Cytoplasmic fraction proteome of late-stage Sporocytophaga myxococcoides cultures (1 to 203 of 814)

Sporocytophaga myxococcoides is a cellulose-degrading soil bacterium of the Bacteroidetes. Late-stage cultures grown on filter paper were separated into compartments: after osmotic release of the periplasm, cells were sonicated and the soluble material remaining after ultracentrifugation was taken as the cytoplasmic fraction. Such fractions are enriched rather than pure.

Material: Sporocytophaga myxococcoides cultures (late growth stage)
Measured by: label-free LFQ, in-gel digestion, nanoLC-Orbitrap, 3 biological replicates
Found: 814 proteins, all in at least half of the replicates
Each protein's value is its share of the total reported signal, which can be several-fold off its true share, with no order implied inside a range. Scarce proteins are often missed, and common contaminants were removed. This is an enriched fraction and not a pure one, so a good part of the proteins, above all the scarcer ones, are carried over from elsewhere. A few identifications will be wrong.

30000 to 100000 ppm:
eno – Enolase
MYP_4245 – beta-glucosidase

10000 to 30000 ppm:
clpP – ATP-dependent Clp protease proteolytic subunit
glyA – Serine hydroxymethyltransferase
gpmI – 2,3-bisphosphoglycerate-independent phosphoglycerate mutase
groEL – Chaperonin GroEL
mdh – Malate dehydrogenase
MYP_109 – Isocitrate dehydrogenase [NADP]
MYP_39 – Aminotransferase
MYP_61 – Dihydrolipoyl dehydrogenase
MYP_705 – Electron transfer flavoprotein alpha/beta-subunit N-terminal domain-containing protein
rpoC – DNA-directed RNA polymerase subunit beta'
sucC – Succinate--CoA ligase [ADP-forming] subunit beta

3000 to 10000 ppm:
ahcY – Adenosylhomocysteinase
argC – N-acetyl-gamma-glutamyl-phosphate reductase
argF' – N-succinylornithine carbamoyltransferase
aspS – Aspartate--tRNA ligase
atpA – ATP synthase subunit alpha
atpD – ATP synthase subunit beta
clpB – Chaperone protein ClpB
dnaK – Chaperone protein DnaK
fumC – Fumarate hydratase class II
fusA – Elongation factor G
ilvC – Ketol-acid reductoisomerase (NADP(+))
ilvD – Dihydroxy-acid dehydratase
leuB – 3-isopropylmalate dehydrogenase
metG – Methionine--tRNA ligase
metZ – O-succinylhomoserine sulfhydrylase
mreB – Cell shape-determining protein MreB
MYP_1176 – argininosuccinate synthase
MYP_1192 – Cystathionine beta-synthase
MYP_1442 – chorismate mutase
MYP_147 – Nitrate ABC transporter
MYP_1661 – Peptide ABC transporter substrate-binding protein
MYP_1856 – Glutamate synthase [NADPH] large chain
MYP_1887 – Superoxide dismutase
MYP_19 – branched-chain-amino-acid transaminase
MYP_1970 – 3-hydroxyacyl-CoA dehydrogenase
MYP_1972 – Acyl-CoA dehydrogenase
MYP_2045 – Dihydrolipoyl dehydrogenase
MYP_2133 – 30S ribosomal protein S1
MYP_2212 – Beta sliding clamp
MYP_232 – Thioredoxin peroxidase
MYP_2320 – Leucine-binding protein domain-containing protein
MYP_2641 – Thioredoxin reductase
MYP_2705 – O-acetylhomoserine sulfhydrylase
MYP_3075 – DUF2911 domain-containing protein
MYP_3077 – LmbE family protein
MYP_327 – Endoglucanase
MYP_331 – Glycosyl hydrolase
MYP_3551 – Tail protein
MYP_3689 – Glycoside hydrolase family protein
MYP_3701 – Sulfite reductase (NADPH)
MYP_3810 – Pyruvate kinase
MYP_3831 – Peptidyl-prolyl cis-trans isomerase
MYP_4037 – 2,3,4,5-tetrahydropyridine-2,6-dicarboxylate N-succinyltransferase
MYP_4131 – Isocitrate dehydrogenase
MYP_4286 – Glyceraldehyde-3-phosphate dehydrogenase
MYP_4442 – Fructose-bisphosphate aldolase
MYP_4446 – Carbamoyl-phosphate synthase large chain
MYP_4845 – Transcriptional regulator
MYP_4968 – Endoglucanase
MYP_505 – OmpA-like domain-containing protein
MYP_539 – Glutamine synthetase
MYP_63 – UDP-glucose 4-epimerase
MYP_758 – Transketolase
MYP_759 – Transketolase
MYP_760 – Glycogen synthase, glycosyltransferase family 3 protein
MYP_805 – Citrate synthase
MYP_953 – Outer membrane peptidoglycan-associated lipoprotein
MYP_962 – YicC family protein
MYP_977 – Nucleotidyltransferase
pgi – Glucose-6-phosphate isomerase
pgk – Phosphoglycerate kinase
pnp – Polyribonucleotide nucleotidyltransferase
rpoA – DNA-directed RNA polymerase subunit alpha
rpoB – DNA-directed RNA polymerase subunit beta
sucD – Succinate--CoA ligase [ADP-forming] subunit alpha
tuf – Elongation factor Tu

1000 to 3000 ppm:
argH – Argininosuccinate lyase
aroC – Chorismate synthase
asd – Aspartate-semialdehyde dehydrogenase
asnS – Asparagine--tRNA ligase
dapA – 4-hydroxy-tetrahydrodipicolinate synthase
folD – Bifunctional protein FolD
gatA – Glutamyl-tRNA(Gln) amidotransferase subunit A
gatB – Aspartyl/glutamyl-tRNA(Asn/Gln) amidotransferase subunit B
gcvP – Glycine dehydrogenase (decarboxylating)
glyQS – Glycine--tRNA ligase
guaA – GMP synthase [glutamine-hydrolyzing]
hisG – ATP phosphoribosyltransferase
ileS – Isoleucine--tRNA ligase
ilvA – L-threonine dehydratase
lysS – Lysine--tRNA ligase
metE – 5-methyltetrahydropteroyltriglutamate--homocysteine methyltransferase
MYP_1051 – Uncharacterized protein
MYP_1170 – Acetylornithine deacetylase
MYP_1173 – Acetylornithine aminotransferase
MYP_1181 – Threonine synthase
MYP_1185 – Endoglucanase
MYP_1193 – Pyruvate carboxylase
MYP_1226 – Amidohydrolase
MYP_1245 – sulfate adenylyltransferase
MYP_1257 – Delta-aminolevulinic acid dehydratase
MYP_1258 – ornithine aminotransferase
MYP_1364 – DUF4468 domain-containing protein
MYP_1448 – succinate dehydrogenase
MYP_148 – Alginate export domain-containing protein
MYP_1602 – beta-glucosidase
MYP_1657 – Gliding motility-like protein
MYP_1744 – Thioredoxin domain-containing protein
MYP_1783 – Anthranilate synthase component 1
MYP_1806 – Aldose 1-epimerase
MYP_1809 – 2-isopropylmalate synthase
MYP_1814 – Acetolactate synthase
MYP_1836 – Acetylornithine deacetylase
MYP_1956 – Probable Peroxiredoxin
MYP_1971 – acetyl-CoA C-acyltransferase
MYP_2025 – AraC family transcriptional regulator
MYP_2066 – Arylsulfatase
MYP_2246 – Tryptophan 2,3-dioxygenase
MYP_2253 – Phosphoglucomutase
MYP_2255 – D-3-phosphoglycerate dehydrogenase
MYP_2256 – phosphoserine transaminase
MYP_2264 – alanine transaminase
MYP_2300 – ADP-glyceromanno-heptose 6-epimerase
MYP_2342 – 3-deoxy-8-phosphooctulonate synthase
MYP_2602 – TonB-dependent receptor
MYP_2694 – Peptidase M3
MYP_3395 – Adenylosuccinate lyase
MYP_3502 – Uncharacterized protein
MYP_3517 – DUF4468 domain-containing protein
MYP_3708 – Cystathionine beta-lyase/cystathionine gamma-synthase
MYP_3723 – Ferritin
MYP_3800 – Dipeptidyl-peptidase
MYP_3807 – 3-oxoacyl-[acyl-carrier-protein] synthase 2
MYP_3903 – Decarboxylase
MYP_4029 – Uncharacterized protein
MYP_413 – TonB-dependent receptor plug
MYP_4241 – Uncharacterized protein
MYP_4242 – Uncharacterized protein
MYP_4249 – Histidine ammonia-lyase
MYP_4326 – Phosphosulfolactate synthase
MYP_4440 – Outer membrane integrity protein
MYP_4444 – fructose-bisphosphate aldolase
MYP_4452 – Uncharacterized protein
MYP_4462 – ATPase BadF/BadG/BcrA/BcrD type domain-containing protein
MYP_4569 – ATPase AAA
MYP_4674 – Uncharacterized protein
MYP_4685 – 1,4-alpha-glucan branching enzyme
MYP_4694 – 8-amino-7-oxononanoate synthase
MYP_4697 – Uncharacterized protein
MYP_4758 – CRISPR associated protein Cas6 C-terminal domain-containing protein
MYP_4760 – DNA-binding protein
MYP_4763 – Aconitate hydratase A
MYP_4775 – Propionyl-CoA carboxylase beta chain
MYP_4813 – dTDP-glucose 4,6-dehydratase
MYP_4815 – UDP-glucuronate decarboxylase
MYP_4816 – UDP-glucose 6-dehydrogenase
MYP_552 – Glutamine synthetase
MYP_563 – Exoglucanase B
MYP_57 – ATP-dependent Clp protease, ATP-binding subunit
MYP_607 – Phosphate starvation protein PhoH
MYP_724 – D-alanyl-D-alanine carboxypeptidase/D-alanyl-D-alanine-endopeptidase
MYP_924 – Alpha-2-macroglobulin domain-containing protein
MYP_935 – Gliding motility-like protein
MYP_938 – Gliding motility-like protein
MYP_984 – beta-N-acetylhexosaminidase
nusA – Transcription termination/antitermination protein NusA
plsX – Phosphate acyltransferase
proS – Proline--tRNA ligase
pyrB – Aspartate carbamoyltransferase
pyrE – Orotate phosphoribosyltransferase
rho – Transcription termination factor Rho
rplD – Large ribosomal subunit protein uL4
rplK – Large ribosomal subunit protein uL11
rpsB – Small ribosomal subunit protein uS2
rpsC – Small ribosomal subunit protein uS3
secA – Protein translocase subunit SecA
tal – Probable transaldolase
topA – DNA topoisomerase 1
tpiA – Triosephosphate isomerase
valS – Valine--tRNA ligase

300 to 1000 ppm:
efp – Elongation factor P
MYP_1760 – peptidylprolyl isomerase
MYP_284 – Amidophosphoribosyltransferase
MYP_2868 – Uncharacterized protein
MYP_3603 – Uncharacterized protein
MYP_3893 – Uncharacterized protein
MYP_4176 – Tetratricopeptide repeat protein
MYP_4572 – Peptidyl-prolyl cis-trans isomerase
MYP_504 – Pyruvate dehydrogenase subunit beta
MYP_51 – cellulase
MYP_74 – Outer membrane protein beta-barrel domain-containing protein
MYP_897 – Uncharacterized protein
MYP_92 – Thioredoxin domain-containing protein
MYP_934 – Bacteroidetes-specific membrane protein
MYP_969 – Malic enzyme
purL – Phosphoribosylformylglycinamidine synthase
rplI – Large ribosomal subunit protein bL9
rplN – Large ribosomal subunit protein uL14
rplS – Large ribosomal subunit protein bL19
rpsE – Small ribosomal subunit protein uS5

A beta-glucosidase (MYP_4245) is the single most abundant protein, above central metabolic enzymes such as enolase, succinyl-CoA ligase, isocitrate dehydrogenase and malate dehydrogenase. Two endoglucanases (MYP_4968 and MYP_327) are also readily detected. An OmpA-like protein and a peptidoglycan-associated lipoprotein indicate some carry-over of envelope material.